## Mytilus galloprovincialis 40S ribosomal protein S4 (MGAL_10B081526)

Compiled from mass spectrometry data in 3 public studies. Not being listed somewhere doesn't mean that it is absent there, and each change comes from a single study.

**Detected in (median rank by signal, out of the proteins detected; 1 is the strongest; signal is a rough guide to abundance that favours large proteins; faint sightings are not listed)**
• hemocytes | #95 of 1100 (1 study)
• gill | #250 of 3600 (1 study)
• oocytes | #240 of 2700 (1 study)